Title: Arid4a, AT-rich interactive domain-containing protein 4A in Mus musculus

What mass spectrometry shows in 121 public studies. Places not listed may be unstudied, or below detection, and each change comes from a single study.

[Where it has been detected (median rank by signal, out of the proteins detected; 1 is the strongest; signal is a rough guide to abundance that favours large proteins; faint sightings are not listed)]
- blood basophils; rank 700 of 3700 (1 study)
- Th17 cells; rank 990 of 6000 (1 study)
- B cells; rank 1700 of 6000 (3 studies, 1500 to 2600)
- MH22a cells; rank 1900 of 6300 (1 study)
- naive CD8+ T cells; rank 1900 of 4700 (2 studies, 1800 to 2000)
- femur; rank 2300 of 6200 (1 study)
- lymph node T cells; rank 2500 of 7000 (1 study)
- CD4+ T cells; rank 2600 of 7100 (6 studies, 1400 to 4000)
- spleen B cells; rank 2400 of 5900 (2 studies, 2300 to 2400)
- forearm bone; rank 2500 of 6400 (1 study)
- Th2 cells; rank 2700 of 7200 (2 studies, 1500 to 3800)
- ML-1 cells; rank 2600 of 7000 (1 study)
- liver sinusoidal endothelial cells; rank 2600 of 6500 (1 study)
- pelvis; rank 2500 of 6100 (1 study)
- T cells; rank 2500 of 6100 (3 studies, 2100 to 4000)
- E0771 cells; rank 2700 of 6000 (1 study)
- CD8+ T cells; rank 2900 of 6900 (8 studies, middle half 2600 to 3300)
- blood progenitor cells; rank 3300 of 8300 (1 study)
- microglia; rank 3000 of 7000 (5 studies, 2600 to 5600)
- embryonic stem cells; rank 3100 of 7000 (6 studies, 2300 to 4100)
- CGR8 cells; rank 2900 of 6000 (1 study)
- MutuDC cells; rank 3100 of 6400 (1 study)
- bone marrow neutrophils; rank 2500 of 4200 (1 study)
- spleen T cells; rank 2300 of 3300 (1 study)
- bone marrow inflammatory monocytes; rank 3200 of 6700 (1 study)
- blood myeloid cells; rank 3100 of 6000 (1 study)
- colon epithelium (Mus musculus with Citrobacter rodentium); rank 3200 of 6300 (1 study)
- activated splenocytes; rank 2800 of 5000 (1 study)
- B16-F10 cells; rank 3500 of 7400 (1 study)
- AML cells; rank 3100 of 5600 (1 study)
- fetal liver HSPCs; rank 2600 of 3800 (1 study)
- lung neutrophils; rank 2700 of 4200 (1 study)
- spinal cord macrophages; rank 3900 of 8400 (1 study)
- preMegE bone marrow progenitors; rank 2800 of 4200 (1 study)
- mast cells; rank 3500 of 6600 (1 study)
- hepatoma cells; rank 4000 of 8600 (1 study)
- anterior presomitic mesoderm; rank 3800 of 7800 (1 study)
- brain; rank 4000 of 8400 (2 studies, 1800 to 6300)
- ovary; rank 3900 of 7900 (1 study)
- mIMCD3 cells; rank 3300 of 5400 (1 study)
- somites; rank 4000 of 7800 (1 study)
- preCFU-E bone marrow progenitors; rank 3000 of 4400 (1 study)
- spinal cord neural stem cells; rank 3300 of 5400 (1 study)
- activated B cells; rank 4100 of 7800 (2 studies, 3800 to 4400)
- peritoneal mast cells; rank 3300 of 4700 (1 study)
- forebrain; rank 4200 of 7600 (1 study)
- marginal zone B cells; rank 3400 of 4900 (1 study)
- BMA3.1A7 cells; rank 3600 of 5500 (1 study)
- splenic marginal zone B cells; rank 3400 of 4900 (1 study)
- posterior presomitic mesoderm; rank 4300 of 7800 (1 study)
- IMG microglial cells; rank 4400 of 7800 (2 studies, 4100 to 4600)
- testis; rank 4900 of 9600 (2 studies, 4600 to 5100)
- pluripotent stem cells; rank 4200 of 7000 (1 study)
- colon epithelial cells; rank 3800 of 5800 (2 studies, 3200 to 4500)
- J774A.1 cells; rank 3900 of 5900 (1 study)
- embryonic fibroblasts; rank 4500 of 7700 (1 study)
- preosteoclasts; rank 3900 of 5600 (1 study)
- retina; rank 4000 of 5800 (3 studies, 2800 to 4300)
- cytotoxic T cells; rank 4300 of 6800 (3 studies, 3800 to 4500)
- thymus; rank 4700 of 7900 (2 studies, 4300 to 5100)
- hematopoietic progenitor cells; rank 4300 of 6600 (1 study)
- RAW264.7 cells; rank 4200 of 6200 (1 study)
- embryo head; rank 4800 of 7400 (1 study)
- lung; rank 5400 of 9100 (3 studies, 5100 to 5500)
- Neuro-2a cells; rank 4800 of 7200 (2 studies, 4700 to 4800)
- spleen; rank 5100 of 8100 (5 studies, 1800 to 5200)
- cortical neurons; rank 5400 of 8600 (1 study)
- glomeruli; rank 5800 of 9700 (1 study)
- striatum; rank 5800 of 8800 (1 study)
- kidney; rank 6600 of 11000 (1 study)

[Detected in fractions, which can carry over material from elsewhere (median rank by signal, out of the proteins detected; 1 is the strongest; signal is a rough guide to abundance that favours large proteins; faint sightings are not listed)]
- embryonic stem cells, nucleus; rank 510 of 3100 (1 study)
- embryonic fibroblasts, chromatin gradient fraction 2; rank 510 of 1900 (1 study)
- forebrain excitatory neurons, nucleus; rank 580 of 2100 (1 study)
- embryonic stem cells, chromatin; rank 1300 of 7900 (1 study)
- C2C12 cells, nucleus; rank 1700 of 5800 (1 study)

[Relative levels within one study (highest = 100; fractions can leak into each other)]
- microglia 100, BV-2 cells 6, cultured microglia 4
- fractions of neural stem cells: nucleus 100, whole 35, cytosol 21

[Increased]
- CYLD-deficient vs wild-type, day 4 of reprogramming — mouse embryonic fibroblasts and early iPSC colonies during reprogramming with Yamanaka factors — 2× (n=3)
- Pkp2 conditional knockout vs control — right ventricle of mice — 1.5× (n=5)
- early pachytene vs zygotene spermatocytes — sorted male germ cells from mouse testis — 2.8× (n=3)

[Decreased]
- LPS + IL-4 stimulation vs naive — primary B cells from mouse lymph nodes, activated in culture — 2.4× (n=3)
- activated vs naive — primary B cells from mouse lymph nodes — 1.9× (n=3)
- LPS and IL-4 (24 h) vs naive — CD19+ B cells sorted from lymph nodes of adult C57BL/6 mice — 2.1× (n=3)
- anti-CD40 + IL-4 (40 h) vs naive — B cells purified from lymph nodes of adult C57BL/6 mice — 1.7× (n=3)
- anti-IgM (40 h) vs naive — B cells purified from lymph nodes of adult C57BL/6 mice — 2.1× (n=3)
- anti-IgM + anti-CD40 (40 h) vs naive — B cells purified from lymph nodes of adult C57BL/6 mice — 2.3× (n=3)
- anti-IgM + anti-CD40 + IL-4 (40 h) vs naive — B cells purified from lymph nodes of adult C57BL/6 mice — 2.6× (n=3)
- anti-IgM + IL-4 (40 h) vs naive — B cells purified from lymph nodes of adult C57BL/6 mice — 2.2× (n=3)
- Compound 27 Elovl1 inhibitor (5 days) vs vehicle — cytoplasmic fraction of bone marrow cells from INR leukemic mice co-cultured with bone marrow endothelial cells — 1.5× (n=3)
- Compound 27 Elovl1 inhibitor (7 days) vs vehicle — membrane fraction of bone marrow cells from INR leukemic mice co-cultured with bone marrow endothelial cells — 1.7× (n=3)
- CD3/CD28 stimulation for 48 h vs not stimulated, Foxk1 knockout — CD8+ T cells from wild-type mice — 2× (n=4)
- wild-type LSD1 rescue vs Lsd1 knockout — mouse CCE embryonic stem cells — 1.3× (n=4)
- IL-4 and IL-33 vs untreated — cultured primary mouse mast cells — 1.6× (n=4)
- IgE, IL-4 and IL-33 vs untreated — cultured primary mouse mast cells — 2.1× (n=4)
- HDAC1 knockout vs wild type, under classical Th2 polarisation — in vitro polarised CD4+ T cells from spleen and lymph nodes of mice — 1.6× (n=4)

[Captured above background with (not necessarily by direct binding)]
- HDAC1-FLAG pull-down vs control pull-down — anti-FLAG pull-downs from mouse embryonic fibroblasts — quantified only in HDAC1-FLAG (n=4)
- TET1 pull-down from wild-type cells vs Tet1 knockout cells — anti-TET1 ChIP-MS pull-downs from mouse embryonic stem cells grown in serum plus LIF — quantified only in wild type (n=3)
- Flag-SUZ12-L pull-down vs untagged Suz12 knockout — anti-FLAG pull-downs from nuclear extracts of mouse embryonic stem cells — quantified only in SUZ12-L rescue (n=3)
- wild-type HDAC1-Flag pull-down vs no-rescue control pull-down — anti-FLAG pull-downs from Hdac1/2 double-knockout mouse embryonic stem cells — quantified only in HDAC1 WT (n=4)

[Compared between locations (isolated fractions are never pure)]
- nucleus vs whole cell input — mouse neural stem cells — 2.9× higher (n=4)
- nucleus vs cytosol — mouse neural stem cells — 4.6× higher (n=4)

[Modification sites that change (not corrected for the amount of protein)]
- S1080 phosphorylation (F8VPQ2): ruxolitinib and EPO vs EPO alone, wild-type JAK2 — mouse Ba/F3 pro-B cells expressing JAK2 — 2.2× lower (n=4)
- S1080 phosphorylation (F8VPQ2): Ybx1 shRNA knockdown vs non-targeting shRNA — mouse Ba/F3 pro-B cells expressing JAK2 V617F — quantified only in Ybx1 knockdown (n=4)
- S1144 and/or T1148 phosphorylation (F8VPQ2): JAK2 V617F vs wild-type JAK2, both untreated — mouse Ba/F3 pro-B cells expressing JAK2 — 2.6× lower (n=4)
- S146 phosphorylation (F8VPQ2): chronic insulin vs untreated, both insulin-stimulated — mouse 3T3-L1 adipocytes differentiated in culture — 4× lower (n=4)
- S147 phosphorylation (F8VPQ2): insulin (100 nM, 10 min) vs no insulin, in control cells — mouse 3T3-L1 adipocytes differentiated in culture — 9× lower (n=6)
- S147 phosphorylation (F8VPQ2): insulin (100 nM, 10 min) vs no insulin, in MPQ-treated cells — mouse 3T3-L1 adipocytes differentiated in culture — 6.5× lower (n=4)
- S147 and/or T151 phosphorylation (F8VPQ2): ruxolitinib and EPO vs EPO alone, wild-type JAK2 — mouse Ba/F3 pro-B cells expressing JAK2 — 2.6× lower (n=4)
- S159 phosphorylation (F8VPQ2): insulin (100 nM, 10 min) vs no insulin, in control cells — mouse 3T3-L1 adipocytes differentiated in culture — 3× lower (n=6)
- S159 phosphorylation (F8VPQ2): insulin (100 nM, 10 min) vs no insulin, in MPQ-treated cells — mouse 3T3-L1 adipocytes differentiated in culture — 4.2× lower (n=4)
- S159 phosphorylation (F8VPQ2): chronic insulin vs untreated, both insulin-stimulated — mouse 3T3-L1 adipocytes differentiated in culture — 3.8× higher (n=4)
- S160 phosphorylation (F8VPQ2): insulin (100 nM, 10 min) vs no insulin, in control cells — mouse 3T3-L1 adipocytes differentiated in culture — 2.7× lower (n=6)
- S160 phosphorylation (F8VPQ2): insulin (100 nM, 10 min) vs no insulin, in dexamethasone-treated cells — mouse 3T3-L1 adipocytes differentiated in culture — 3.4× lower (n=4)
- S160 phosphorylation (F8VPQ2): insulin (100 nM, 10 min) vs no insulin, in MPQ-treated cells — mouse 3T3-L1 adipocytes differentiated in culture — 4× lower (n=4)
- S160 phosphorylation (F8VPQ2): chronic insulin vs untreated, both insulin-stimulated — mouse 3T3-L1 adipocytes differentiated in culture — 2.8× higher (n=4)
- S545 phosphorylation (F8VPQ2): EPO vs untreated, wild-type JAK2 — mouse Ba/F3 pro-B cells expressing JAK2 — quantified only in WT EPO (n=4)
- S560 and/or S564 phosphorylation (F8VPQ2): quizartinib (24 h) vs untreated — mouse Ba/F3 cells expressing FLT3-ITD with the insertion in the juxtamembrane domain — 1.8× higher (n=4)
- S679 phosphorylation (F8VPQ2): etoposide (0.5 µM, 4 h) vs untreated — mouse embryonic stem cells grown in SILAC medium — 2× lower (n=2)
- S679 phosphorylation (F8VPQ2): 4OHT induction of cRAF-ErT2 (2 h) vs non-induced, both with DMSO — Erk1-knockout, Erk2-null mouse embryonic stem cells expressing analogue-sensitive Erk2 Q103A and inducible cRAF-ErT2 — 1.4× higher (n=3)
- S713 phosphorylation (F8VPQ2): EPO vs untreated, wild-type JAK2 — mouse Ba/F3 pro-B cells expressing JAK2 — 1.6× higher (n=4)
- S843 phosphorylation (F8VPQ2): JAK2 V617F vs wild-type JAK2, both untreated — mouse Ba/F3 pro-B cells expressing JAK2 — 2× lower (n=4)
- S867 phosphorylation (F8VPQ2): JAK2 V617F vs wild-type JAK2, both untreated — mouse Ba/F3 pro-B cells expressing JAK2 — 1.7× lower (n=4)
- S867 phosphorylation (F8VPQ2): 450 mOsm/l medium vs 350 mOsm/l control, both at 37 °C — quiescent primary lung fibroblasts from mice, grown to confluence in culture — 1.5× lower (n=2)
- S935 phosphorylation (F8VPQ2): JAK2 V617F vs wild-type JAK2, both untreated — mouse Ba/F3 pro-B cells expressing JAK2 — 1.5× lower (n=4)